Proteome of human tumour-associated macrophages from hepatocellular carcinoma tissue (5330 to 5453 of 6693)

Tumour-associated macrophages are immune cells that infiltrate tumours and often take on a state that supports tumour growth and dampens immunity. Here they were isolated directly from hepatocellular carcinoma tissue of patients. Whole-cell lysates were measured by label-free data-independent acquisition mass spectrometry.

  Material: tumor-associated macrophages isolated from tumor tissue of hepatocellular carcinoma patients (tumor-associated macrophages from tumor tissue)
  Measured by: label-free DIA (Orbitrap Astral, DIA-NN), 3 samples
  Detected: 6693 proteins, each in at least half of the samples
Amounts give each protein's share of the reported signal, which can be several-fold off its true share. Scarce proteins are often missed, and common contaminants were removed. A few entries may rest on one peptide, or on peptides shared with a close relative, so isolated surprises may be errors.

U11/U12 small nuclear ribonucleoprotein 48 kDa protein (SNRNP48): 8.9 ppm; Ciliary microtubule-associated protein 2 (CIMAP2): 8.9 ppm, detected in 2 of 3; Formin binding protein 1 (FNBP1): 8.9 ppm; Ankyrin repeat and SAM domain-containing protein 1A (ANKS1A): 8.9 ppm; Ubiquitin carboxyl-terminal hydrolase BAP1 (BAP1): 8.9 ppm; Ubinuclein-1 (UBN1): 8.9 ppm; Uridine-cytidine kinase 2 (UCK2): 8.9 ppm; Rhomboid domain-containing protein 2 (RHBDD2): 8.9 ppm; Folylpolyglutamate synthase, mitochondrial (FPGS): 8.9 ppm, detected in 2 of 3; CDK-activating kinase assembly factor MAT1 (MNAT1): 8.9 ppm; NCK-interacting protein with SH3 domain (NCKIPSD): 8.9 ppm; Vacuole membrane protein 1 (VMP1): 8.8 ppm, detected in 2 of 3; CTD small phosphatase-like protein 2 (CTDSPL2): 8.8 ppm; DnaJ homolog subfamily C member 2 (DNAJC2): 8.8 ppm; Histone-lysine N-methyltransferase 2B (KMT2B): 8.8 ppm; Rho GTPase-activating protein 31 (ARHGAP31): 8.8 ppm; L-aminoadipate-semialdehyde dehydrogenase-phosphopantetheinyl transferase (AASDHPPT): 8.8 ppm; Insulin-like growth factor-binding protein 3 (IGFBP3): 8.8 ppm; Haloacid dehalogenase-like hydrolase domain-containing protein 2 (HDHD2): 8.8 ppm; Protein phosphatase 1H (PPM1H): 8.8 ppm, detected in 2 of 3; Fanconi anemia group I protein (FANCI): 8.8 ppm, detected in 2 of 3; Anaphase-promoting complex subunit 4 (ANAPC4): 8.8 ppm; Ubiquitin carboxyl-terminal hydrolase 10 (USP10): 8.8 ppm; CXXC-type zinc finger protein 1 (CXXC1): 8.8 ppm; Centrosome-associated protein CEP250 (CEP250): 8.8 ppm, detected in 2 of 3; Chondroitin sulfate synthase 1 (CHSY1): 8.8 ppm; PPP2R1A-PPP2R2A-interacting phosphatase regulator 1 (PABIR1): 8.8 ppm; Oxysterol-binding protein-related protein 9 (OSBPL9): 8.8 ppm; CCR4-NOT transcription complex subunit 9 (CNOT9): 8.8 ppm.
COMM domain-containing protein 5 (COMMD5): 8.8 ppm; Vacuolar protein sorting-associated protein 33B (VPS33B): 8.8 ppm; Bcl2-associated agonist of cell death (BAD): 8.8 ppm; Rho-associated protein kinase 2 (ROCK2): 8.7 ppm; MTOR-associated protein MEAK7 (MEAK7): 8.7 ppm; Cytoskeleton-associated protein 4 (CKAP4): 8.7 ppm; Cyclin-dependent kinase 8 (CDK8): 8.7 ppm; Proteasome assembly chaperone 3 (PSMG3): 8.7 ppm; Dedicator of cytokinesis protein 11 (DOCK11): 8.7 ppm; Sorting nexin-15 (SNX15): 8.7 ppm; FYVE, RhoGEF and PH domain-containing protein 6 (FGD6): 8.7 ppm; Inhibitor of growth protein 4 (ING4): 8.7 ppm; GDP-Man:Man(3)GlcNAc(2)-PP-Dol alpha-1,2-mannosyltransferase (ALG11): 8.7 ppm, detected in 2 of 3; Serine protease HTRA1 (HTRA1): 8.7 ppm; Beta-1,4-galactosyltransferase 3 (B4GALT3): 8.7 ppm; SAGA-associated factor 29 (SGF29): 8.7 ppm; Phosphoprotein associated with glycosphingolipid-enriched microdomains 1 (PAG1): 8.7 ppm; Intraflagellar transport protein 27 homolog (IFT27): 8.7 ppm; Trafficking protein particle complex subunit 13 (TRAPPC13): 8.7 ppm, detected in 2 of 3; Coiled-coil domain-containing protein 28A (CCDC28A): 8.7 ppm; Pleckstrin homology domain-containing family M member 2 (PLEKHM2): 8.7 ppm; Equilibrative nucleobase transporter 1 (SLC43A3): 8.7 ppm; Ribosomal RNA processing protein 36 homolog (RRP36): 8.6 ppm; SUZ RNA-binding domain-containing (SZRD1): 8.6 ppm; Phosphatidylserine decarboxylase proenzyme, mitochondrial (PISD): 8.6 ppm, detected in 2 of 3; Protein phosphatase 1 regulatory subunit 12C (PPP1R12C): 8.6 ppm; Pituitary tumor-transforming gene 1 protein-interacting protein (PTTG1IP): 8.6 ppm, detected in 2 of 3; ADP-ribosylation factor-binding protein GGA3 (GGA3): 8.6 ppm; Azurocidin (AZU1): 8.6 ppm.
Trafficking protein particle complex subunit 6B (TRAPPC6B): 8.6 ppm; Syntaxin 16 (STX16): 8.6 ppm; Transcription factor 12 (TCF12): 8.6 ppm; Trans-3-hydroxy-L-proline dehydratase (L3HYPDH): 8.6 ppm; Exportin-4 (XPO4): 8.6 ppm, detected in 2 of 3; Aldehyde dehydrogenase family 3 member B1 (ALDH3B1): 8.6 ppm; Sperm annulus positionning complex subunit Chibby3 (CBY3): 8.6 ppm, detected in 2 of 3; Cell division cycle protein 23 homolog (CDC23): 8.5 ppm; Calcium-responsive transactivator (SS18L1): 8.5 ppm; Trafficking protein particle complex subunit 8 (TRAPPC8): 8.5 ppm; Ganglioside-induced differentiation-associated protein 1 (GDAP1): 8.5 ppm; Cytochrome P450 2S1 (CYP2S1): 8.5 ppm; Protein FAM133B (FAM133B): 8.5 ppm; Charged multivesicular body protein 7 (CHMP7): 8.5 ppm; Receptor-interacting serine/threonine-protein kinase 2 (RIPK2): 8.5 ppm; Actin filament-associated protein 1 (AFAP1): 8.5 ppm; CMP-N-acetylneuraminate-beta-galactosamide-alpha-2,3-sialyltransferase 1 (ST3GAL1): 8.5 ppm; Neurogenic locus notch homolog protein 1 (NOTCH1): 8.5 ppm; Zinc fingers and homeoboxes protein 2 (ZHX2): 8.5 ppm; Post-GPI attachment to proteins factor 6 (PGAP6): 8.5 ppm; Ras-responsive element-binding protein 1 (RREB1): 8.5 ppm; Chromobox protein homolog 6 (CBX6): 8.5 ppm; Sperm-associated antigen 1 (SPAG1): 8.5 ppm; GH3 domain-containing protein (GHDC): 8.5 ppm; DNA-directed RNA polymerase III subunit RPC4 (POLR3D): 8.5 ppm; Thiopurine S-methyltransferase (TPMT): 8.4 ppm; Protein mono-ADP-ribosyltransferase PARP10 (PARP10): 8.4 ppm; TBC1 domain family member 5 (TBC1D5): 8.4 ppm; Proto-oncogene c-Rel (REL): 8.4 ppm.
Mediator of RNA polymerase II transcription subunit 17 (MED17): 8.4 ppm, detected in 2 of 3; PWWP domain-containing protein 2A (PWWP2A): 8.4 ppm; Beta-adrenergic receptor kinase 1 (GRK2): 8.4 ppm; Centriole, cilia and spindle-associated protein (CCSAP): 8.4 ppm; Protein lin-54 homolog (LIN54): 8.4 ppm; DNA dC->dU-editing enzyme APOBEC-3G (APOBEC3G): 8.4 ppm; Vesicle transport through interaction with t-SNAREs homolog 1A (VTI1A): 8.4 ppm; Dual specificity mitogen-activated protein kinase kinase 3 (MAP2K3): 8.4 ppm; GRB2-related adapter protein (GRAP): 8.4 ppm, detected in 2 of 3; Borealin (CDCA8): 8.4 ppm; Ribonuclease pancreatic (RNASE1): 8.4 ppm; BCL2/adenovirus E1B 19 kDa protein-interacting protein 2 (BNIP2): 8.4 ppm; E3 ubiquitin-protein ligase ARIH1 (ARIH1): 8.4 ppm; Protein FAM234B (FAM234B): 8.4 ppm; Pumilio homolog 2 (PUM2): 8.4 ppm; Terminal uridylyltransferase 7 (TUT7): 8.3 ppm; 1-acyl-sn-glycerol-3-phosphate acyltransferase gamma (AGPAT3): 8.3 ppm, detected in 2 of 3; Phosphatidylinositol 4,5-bisphosphate 3-kinase catalytic subunit beta isoform (PIK3CB): 8.3 ppm, detected in 2 of 3; Plexin-D1 (PLXND1): 8.3 ppm; Coiled-coil domain-containing protein 97 (CCDC97): 8.3 ppm; Biorientation of chromosomes in cell division protein 1 (BOD1): 8.3 ppm; Tetratricopeptide repeat protein 7A (TTC7A): 8.3 ppm, detected in 2 of 3; Guanine nucleotide-binding protein subunit alpha-11 (GNA11): 8.3 ppm; Protein S100-A2 (S100A2): 8.3 ppm; Mediator of RNA polymerase II transcription subunit 12 (MED12): 8.3 ppm; 5-taurinomethyluridine-[tRNA] synthase subunit MTO1, mitochondrial (MTO1): 8.3 ppm; CKLF-like MARVEL transmembrane domain-containing protein 6 (CMTM6): 8.3 ppm; Importin-9 (IPO9): 8.3 ppm, detected in 2 of 3; Histone-lysine N-methyltransferase NSD2 (NSD2): 8.3 ppm.
E3 ubiquitin-protein ligase RNF14 (RNF14): 8.3 ppm, detected in 2 of 3; G protein pathway suppressor 2 (GPS2): 8.3 ppm; Uncharacterized protein C1orf122 (C1orf122): 8.3 ppm; Nuclear receptor coactivator 6 (NCOA6): 8.3 ppm; Transcriptional adapter 3 (TADA3): 8.2 ppm; TAF5-like RNA polymerase II p300/CBP-associated factor-associated factor 65 kDa subunit 5L (TAF5L): 8.2 ppm; ATP-binding cassette sub-family C member 3 (ABCC3): 8.2 ppm; Ubiquitin carboxyl-terminal hydrolase 47 (USP47): 8.2 ppm.